== Cer 18:2;O2/19:0 ==

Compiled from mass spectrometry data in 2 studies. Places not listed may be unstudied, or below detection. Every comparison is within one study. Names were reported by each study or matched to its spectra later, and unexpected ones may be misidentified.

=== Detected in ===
* brain (Mesocricetus auratus) — 1 study
* liver (Mus musculus) — 1 study
* liver tumor (Mus musculus) — 1 study